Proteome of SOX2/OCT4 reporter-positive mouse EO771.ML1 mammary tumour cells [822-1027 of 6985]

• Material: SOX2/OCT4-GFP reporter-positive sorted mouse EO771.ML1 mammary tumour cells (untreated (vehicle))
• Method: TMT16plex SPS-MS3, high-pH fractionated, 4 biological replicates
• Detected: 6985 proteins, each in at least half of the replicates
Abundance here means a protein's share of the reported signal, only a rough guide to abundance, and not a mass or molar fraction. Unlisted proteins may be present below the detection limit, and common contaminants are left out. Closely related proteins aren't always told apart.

Cdc5l (Cell division cycle 5-like protein) [Q6A068]: 0.029%; Pop1 (Processing of precursor 1, ribonuclease P/MRP family, (S. cerevisiae)) [Q9D4G5]: 0.029%; P4ha1 (Prolyl 4-hydroxylase subunit alpha-1) [Q60715]: 0.029%; Rbpj (Uncharacterized protein) [Q3UM17]: 0.029%; Cdk11b (Cyclin-dependent kinase 11B) [P24788]: 0.029%; Erap1 (Endoplasmic reticulum aminopeptidase 1) [Q9EQH2]: 0.029%; Iars2 (Isoleucine--tRNA ligase, mitochondrial) [Q8BIJ6]: 0.029%; Dhx38 (DEAH (Asp-Glu-Ala-His) box polypeptide 38) [Q80X98]: 0.029%; Rtf1 (RNA polymerase-associated protein RTF1 homolog) [A2AQ19]: 0.029%; Ilf3 (Interleukin enhancer-binding factor 3) [Q9Z1X4]: 0.029%; Thada (tRNA (32-2'-O)-methyltransferase regulator THADA) [A8C756]: 0.029%; Gsto1 (Glutathione S-transferase omega-1) [O09131]: 0.029%; Zfr (Zinc finger RNA binding protein) [B2RUG7]: 0.029%; Rab11b (MCG22989, isoform CRA_b) [Q78ZJ8]: 0.029%; Hnrnpul2 (Heterogeneous nuclear ribonucleoprotein U-like protein 2) [Q00PI9]: 0.029%; Ubr5 (E3 ubiquitin-protein ligase UBR5) [E9Q2H1]: 0.029%; Ankhd1 (Ankyrin repeat and KH domain-containing 1) [E9Q1M6]: 0.029%.
Cdc42bpb (Serine/threonine-protein kinase MRCK beta) [Q7TT50]: 0.029%; Efl1 (Elongation factor-like GTPase 1) [Q8C0D5]: 0.029%; Mapre1 (Microtubule-associated protein RP/EB family member 1) [Q61166]: 0.029%; Snrpa (U1 small nuclear ribonucleoprotein A) [Q62189]: 0.029%; Ppp1r10 (Serine/threonine-protein phosphatase 1 regulatory subunit 10) [Q80W00]: 0.029%; Nufip2 (FMR1-interacting protein NUFIP2) [Q5F2E7]: 0.029%; Lasp1 (LIM and SH3 protein 1, isoform CRA_b) [Q543N3]: 0.029%; Sgpl1 (MKIAA1252 protein) [Q69ZN1]: 0.029%; Sart1 (U4/U6.U5 tri-snRNP-associated protein 1) [Q9Z315]: 0.029%; Gbf1 (Golgi-specific brefeldin A-resistance guanine nucleotide exchange factor 1) [Q6DFZ1]: 0.029%; Tp53bp1 (TP53-binding protein 1) [P70399]: 0.029%; Rbm19 (Probable RNA-binding protein 19) [Q8R3C6]: 0.029%; Skic3 (Superkiller complex protein 3) [F8VPK0]: 0.029%; Ilf2 (Uncharacterized protein) [Q3UXI9]: 0.028%; Dusp9 (Dual specificity protein phosphatase) [Q7TNL7]: 0.028%; Adss (Adenylosuccinate synthetase isozyme 2) [B9EIE9]: 0.028%; Cyb5r3 (NADH-cytochrome b5 reductase 3) [Q9DCN2]: 0.028%.
Cenpe (Centromere-associated protein E) [Q6RT24]: 0.028%; Anxa4 (Annexin A4) [P97429]: 0.028%; Ddx39b (Spliceosome RNA helicase Ddx39b) [Q9Z1N5]: 0.028%; Cnot10 (CCR4-NOT transcription complex subunit 10) [Q8BH15]: 0.028%; Hspa14 (Heat shock 70 kDa protein 14) [Q99M31]: 0.028%; Sec23ip (SEC23-interacting protein) [G3X928]: 0.028%; Brd4 (Bromodomain-containing protein 4) [Q9ESU6]: 0.028%; Gfm1 (Elongation factor G, mitochondrial) [Q8K0D5]: 0.028%; Chd8 (Chromodomain-helicase-DNA-binding protein 8) [Q09XV5]: 0.028%; Nup50 (Nuclear pore complex protein Nup50) [Q9JIH2]: 0.028%; Dynll1 (Dynein light chain 1, cytoplasmic) [P63168]: 0.028%; Rab3gap1 (Rab3 GTPase-activating protein catalytic subunit) [Q80UJ7]: 0.028%; Rabep1 (Rab GTPase-binding effector protein 1) [O35551]: 0.028%; Rpl12 (Uncharacterized protein) [Q3TIQ2]: 0.028%; Wdr75 (WD repeat-containing protein 75) [Q3U821]: 0.028%; Ube3a (Ubiquitin-protein ligase E3A) [O08759]: 0.028%; Nol8 (Nucleolar protein 8) [Q3UHX0]: 0.028%.
Arpc1b (Actin-related protein 2/3 complex subunit) [Q3U094]: 0.028%; Hspa1b (Heat shock 70 kDa protein 1B) [P17879]: 0.028%; Polr2b (DNA-directed RNA polymerase II subunit RPB2) [Q8CFI7]: 0.028%; Cyp51a1 (Lanosterol 14-alpha demethylase) [Q8K0C4]: 0.028%; Afg3l2 (AAA domain-containing protein) [Q3UDQ7]: 0.028%; Wars (Wars protein) [Q4FJZ4]: 0.028%; Vps13c (Intermembrane lipid transfer protein VPS13C) [Q8BX70]: 0.028%; Cdk1 (Cyclin-dependent kinase 1) [P11440]: 0.028%; Bzw2 (eIF5-mimic protein 1) [Q91VK1]: 0.028%; Qars1 (Glutamine--tRNA ligase) [Q8BML9]: 0.028%; Metap2 (Methionine aminopeptidase 2) [O08663]: 0.028%; Trnt1 (CCA tRNA nucleotidyltransferase 1, mitochondrial) [Q8K1J6]: 0.028%; Pes1 (Pescadillo homolog) [Q9EQ61]: 0.028%; Smarcad1 (SWI/SNF-related matrix-associated actin-dependent regulator of chromatin subfamily A containing DEAD/H box 1) [Q04692]: 0.028%; Pdgfra (Platelet-derived growth factor receptor alpha) [P26618]: 0.028%; Scfd1 (Sec1 family domain-containing protein 1) [Q8BRF7]: 0.028%; Pak1 (Non-specific serine/threonine protein kinase) [G5E884]: 0.028%.
Ctnna1 (Uncharacterized protein) [Q3TGQ3]: 0.028%; Ehd4 (EH-domain containing 4) [Q1MWP9]: 0.028%; Luzp1 (Leucine zipper protein 1) [Q8R4U7]: 0.028%; Atp13a1 (Endoplasmic reticulum transmembrane helix translocase) [Q9EPE9]: 0.028%; Mlkl (Mixed lineage kinase domain-like protein) [Q9D2Y4]: 0.027%; Plrg1 (Pleiotropic regulator 1) [Q922V4]: 0.027%; Psmd12 (26S proteasome non-ATPase regulatory subunit 12) [Q9D8W5]: 0.027%; Ptpn1 (Tyrosine-protein phosphatase non-receptor type) [Q3UCZ5]: 0.027%; Nxf1 (Nuclear RNA export factor 1) [Q99JX7]: 0.027%; Pola1 (DNA polymerase alpha catalytic subunit) [P33609]: 0.027%; Eif3h (Eukaryotic translation initiation factor 3 subunit H) [Q3THW7]: 0.027%; Hnrnpul1 (Heterogeneous nuclear ribonucleoprotein U-like protein 1) [Q8VDM6]: 0.027%; Idh3a (Isocitrate dehydrogenase) [A0A1L1STE6]: 0.027%; Clic1 (Chloride intracellular channel protein) [Q542F1]: 0.027%; Rps6ka3 (Ribosomal protein S6 kinase alpha-3) [P18654]: 0.027%; Cpsf3 (Uncharacterized protein) [Q3U057]: 0.027%; Elac2 (Zinc phosphodiesterase ELAC protein 2) [Q80Y81]: 0.027%.
Oat (Ornithine aminotransferase, mitochondrial) [P29758]: 0.027%; Pak2 (Serine/threonine-protein kinase PAK 2) [Q8CIN4]: 0.027%; Smarcc2 (SWI/SNF complex subunit SMARCC2) [Q3UID0]: 0.027%; Lman2 (Vesicular integral-membrane protein VIP36) [Q9DBH5]: 0.027%; Pard3 (Pard3 protein) [B2RUK1]: 0.027%; Rbbp4 (Histone-binding protein RBBP4) [Q60972]: 0.027%; Dync1li1 (Cytoplasmic dynein 1 light intermediate chain 1) [Q8R1Q8]: 0.027%; Cav1 (Caveolin-1) [P49817]: 0.027%; Ddx6 (Probable ATP-dependent RNA helicase DDX6) [P54823]: 0.027%; H2-D1 (H-2D cell surface glycoprotein) [Q31168]: 0.027%; Vac14 (Protein VAC14 homolog) [Q80WQ2]: 0.027%; Naa35 (N-alpha-acetyltransferase 35, NatC auxiliary subunit) [Q6PHQ8]: 0.027%; Zmym2 (Zinc finger MYM-type protein 2) [Q9CU65]: 0.027%; Gatad2a (Transcriptional repressor p66 alpha) [E9QMN5]: 0.027%; Tbc1d15 (TBC1 domain family, member 15) [Q7TPU5]: 0.027%; Agk (Acylglycerol kinase, mitochondrial) [Q9ESW4]: 0.027%; Ppat (Amidophosphoribosyltransferase) [Q3UGA8]: 0.027%.
Ago2 (Protein argonaute-2) [Q8CJG0]: 0.027%; Ccdc88a (Girdin) [Q5SNZ0]: 0.027%; Opa1 (Dynamin-like GTPase OPA1, mitochondrial) [P58281]: 0.027%; Psma7 (Proteasome subunit alpha type) [Q542H2]: 0.027%; Gpnmb (PKD domain-containing protein) [Q3TWC7]: 0.027%; Aqr (RNA helicase aquarius) [Q8CFQ3]: 0.027%; Rpl13 (Large ribosomal subunit protein eL13) [P47963]: 0.027%; As3mt (Arsenite methyltransferase) [Q91WU5]: 0.027%; Psmd13 (26S proteasome non-ATPase regulatory subunit 13) [Q9WVJ2]: 0.027%; Noc2l (Nucleolar complex protein 2 homolog) [J3QK52]: 0.026%; Pak1ip1 (p21-activated protein kinase-interacting protein 1) [Q9DCE5]: 0.026%; Cip2a (Protein CIP2A) [D3Z7B5]: 0.026%; Naca (Nascent polypeptide-associated complex subunit alpha, muscle-specific form) [P70670]: 0.026%; Snrpb (Small nuclear ribonucleoprotein-associated protein B) [P27048]: 0.026%; Dab2 (Disabled homolog 2) [P98078]: 0.026%; Aco1 (Cytoplasmic aconitase) [Q8VDC3]: 0.026%; Fubp3 (Far upstream element (FUSE)-binding protein 3) [A2AJ72]: 0.026%.
Slc25a4 (Uncharacterized protein) [Q8BVI9]: 0.026%; Nfkb1 (Nuclear factor NF-kappa-B p105 subunit) [P25799]: 0.026%; Klc1 (Kinesin light chain 1) [Q8CD76]: 0.026%; Ctdp1 (RNA polymerase II subunit A C-terminal domain phosphatase) [Q7TSG2]: 0.026%; Uap1 (UDP-N-acetylhexosamine pyrophosphorylase) [Q91YN5]: 0.026%; Nop2 (Probable 28S rRNA (cytosine-C(5))-methyltransferase) [E9QN31]: 0.026%; Acsl5 (Acyl-CoA synthetase long-chain family member 5, isoform CRA_b) [Q3UC67]: 0.026%; Ufl1 (E3 UFM1-protein ligase 1) [Q8CCJ3]: 0.026%; Chd1 (Chromodomain-helicase-DNA-binding protein 1) [P40201]: 0.026%; Rock1 (Rho-associated protein kinase 1) [P70335]: 0.026%; Dpp3 (Dipeptidyl peptidase 3) [Q99KK7]: 0.026%; Tbl3 (Transducin beta-like protein 3) [Q8C4J7]: 0.026%; Elp1 (Elongator complex protein 1) [Q7TT37]: 0.026%; Bicd2 (Protein bicaudal D homolog 2) [Q921C5]: 0.026%; Dhx36 (ATP-dependent DNA/RNA helicase DHX36) [Q8VHK9]: 0.026%; Vps13a (Intermembrane lipid transfer protein VPS13A) [Q5H8C4]: 0.026%; Myef2 (Myelin expression factor 2) [Q8C854]: 0.026%.
Prdx2 (Peroxiredoxin-2) [Q61171]: 0.026%; Itm2b (Integral membrane protein 2B) [O89051]: 0.026%; Tubb6 (Tubulin beta chain) [Q3UMM1]: 0.026%; Thoc1 (THO complex subunit 1) [Q8R3N6]: 0.026%; Sp1 (Trans-acting transcription factor 1) [G3X8Q0]: 0.026%; Sec63 (Translocation protein SEC63 homolog) [Q8VHE0]: 0.026%; Pkn2 (Serine/threonine-protein kinase N2) [Q8BWW9]: 0.026%; Hgs (Hepatocyte growth factor-regulated tyrosine kinase substrate) [Q99LI8]: 0.026%; Psma1 (Proteasome subunit alpha type) [Q3TS44]: 0.026%; Myo1e (Unconventional myosin-Ie) [E9Q634]: 0.026%; Atxn2l (Ataxin-2-like protein) [Q7TQH0]: 0.026%; Psmb3 (Proteasome subunit beta) [Q545G0]: 0.026%; Exoc4 (Exocyst complex component 4) [O35382]: 0.026%; Sacs (Sacsin) [E9QNY8]: 0.026%; Acot7 (Cytosolic acyl coenzyme A thioester hydrolase) [E9PYH2]: 0.026%; Acad9 (Complex I assembly factor ACAD9, mitochondrial) [Q8JZN5]: 0.026%; Cdc37 (Hsp90 co-chaperone Cdc37) [Q61081]: 0.026%.
Cops4 (COP9 (Constitutive photomorphogenic) homolog, subunit 4 (Arabidopsis thaliana)) [Q14AI7]: 0.026%; Ddx10 (Probable ATP-dependent RNA helicase DDX10) [Q80Y44]: 0.026%; Lrrc47 (Leucine rich repeat containing 47) [B1AX98]: 0.026%; Atp2b1 (Plasma membrane calcium-transporting ATPase 1) [G5E829]: 0.026%; Hnrnpa0 (Heterogeneous nuclear ribonucleoprotein A0) [Q9CX86]: 0.026%; Mia2 (Melanoma inhibitory activity protein 2) [H3BKH2]: 0.026%; Eif3j2 (Eukaryotic translation initiation factor 3 subunit J-B) [Q66JS6]: 0.026%; Srsf1 (Serine/arginine-rich-splicing factor 1) [H7BX95]: 0.026%; Srp68 (Signal recognition particle subunit SRP68) [Q8BMA6]: 0.026%; Uhrf1 (E3 ubiquitin-protein ligase UHRF1) [Q8VDF2]: 0.026%; Map1a (Microtubule-associated protein 1A) [A2ARP8]: 0.026%; Ep300 (Histone acetyltransferase p300) [B2RWS6]: 0.026%; Rasa2 (Ras GTPase-activating protein 2) [P58069]: 0.026%; Qdpr (Dihydropteridine reductase) [Q8BVI4]: 0.026%; Cux1 (Protein CASP) [H3BKF6]: 0.026%; Parp12 (Protein mono-ADP-ribosyltransferase PARP12) [Q8BZ20]: 0.025%; Mrto4 (Ribosome assembly factor mrt4) [A2AMU9]: 0.025%.
Ddx41 (Uncharacterized protein) [Q3UAC4]: 0.025%; Bag6 (Large proline-rich protein BAG6) [Q9Z1R2]: 0.025%; Pcnt (Pericentrin) [P48725]: 0.025%; Nup188 (Nucleoporin NUP188) [Q6ZQH8]: 0.025%; Ube2n (Ubiquitin-conjugating enzyme E2 N) [P61089]: 0.025%; Cstf3 (Cleavage stimulation factor subunit 3) [Q99LI7]: 0.025%; Pus3 (tRNA pseudouridine(38/39) synthase) [Q9JI38]: 0.025%; Ttf2 (Transcription termination factor 2) [Q5NC05]: 0.025%; U2surp (U2 snRNP-associated SURP motif-containing protein) [Q6NV83]: 0.025%; Vwa8 (von Willebrand factor A domain-containing protein 8) [Q8CC88]: 0.025%; Thrap3 (Thyroid hormone receptor-associated protein 3) [Q569Z6]: 0.025%; Atm (Serine-protein kinase ATM) [B9EHX4]: 0.025%; Nedd4 (E3 ubiquitin-protein ligase NEDD4) [P46935]: 0.025%; Psmd4 (26S proteasome non-ATPase regulatory subunit 4) [O35226]: 0.025%; Usp10 (Ubiquitin carboxyl-terminal hydrolase 10) [P52479]: 0.025%; Spata5 (ATPase family protein 2 homolog) [A0A0A0MQ80]: 0.025%; Xrn1 (5'-3' exoribonuclease 1) [F8VQ87]: 0.025%.
Haus7 (HAUS augmin-like complex subunit 7) [Q8BKT8]: 0.025%; Gcat (2-amino-3-ketobutyrate coenzyme A ligase, mitochondrial) [O88986]: 0.025%; Snx9 (Sorting nexin-9) [Q91VH2]: 0.025%; Ppp4r3b (Serine/threonine-protein phosphatase 4 regulatory subunit 3B) [Q922R5]: 0.025%; Phip (PH-interacting protein) [Q8VDD9]: 0.025%; Hbs1l (HBS1-like protein) [Q3TGM7]: 0.025%; Pdhb (Pyruvate dehydrogenase E1 component subunit beta, mitochondrial) [Q9D051]: 0.025%; Mvd (Diphosphomevalonate decarboxylase) [Q3UYC1]: 0.025%; Lnpk (Endoplasmic reticulum junction formation protein lunapark) [Q7TQ95]: 0.025%; D19Bwg1357e (Pumilio homolog 3) [A0A0N4SUH4]: 0.025%; Akt1 (RAC-alpha serine/threonine-protein kinase) [P31750]: 0.025%; Gpd2 (Glycerol-3-phosphate dehydrogenase, mitochondrial) [Q64521]: 0.025%; Sec23b (Protein transport protein SEC23) [Q3TYS4]: 0.025%; Ldlr (Low-density lipoprotein receptor) [P35951]: 0.025%; Aldh9a1 (Aldedh domain-containing protein) [Q3THE7]: 0.025%; Edc4 (Enhancer of mRNA decapping 4, isoform CRA_b) [G5E896]: 0.025%; Strn (Striatin) [O55106]: 0.025%.
Prdx3 (Thioredoxin-dependent peroxide reductase, mitochondrial) [P20108]: 0.025%; Ptk2 (Focal ashension kinase 1) [K7Q751]: 0.025%.